Effect of UV-C on proteins co-purifying with GFP-tagged XPA in human cells

XPA coordinates the assembly of nucleotide excision repair complexes on DNA damaged by ultraviolet light. Human cells expressing doxycycline-induced GFP-tagged wild-type XPA were either left untreated or exposed to 20 J/m2 UV-C and allowed to recover for 1 hour. GFP-Trap pull-downs from the two conditions were then compared to see which partners associate with XPA once UV lesions are present.

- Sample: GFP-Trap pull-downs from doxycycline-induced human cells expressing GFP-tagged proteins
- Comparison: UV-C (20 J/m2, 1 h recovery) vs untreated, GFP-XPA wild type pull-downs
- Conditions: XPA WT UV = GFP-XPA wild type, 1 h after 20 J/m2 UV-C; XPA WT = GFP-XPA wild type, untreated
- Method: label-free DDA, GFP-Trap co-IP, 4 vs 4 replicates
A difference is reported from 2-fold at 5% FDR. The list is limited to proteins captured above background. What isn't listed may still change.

Of 860 proteins tested, 1 was higher and none lower in “XPA WT UV” than in “XPA WT”.

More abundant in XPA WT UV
CETN2: 3.9-fold.

Centrin-2 co-purified more strongly with XPA after irradiation. Centrin-2 forms part of the XPC–RAD23B complex that first recognizes lesions in global genome repair, so its gain fits XPA joining damage-bound repair intermediates.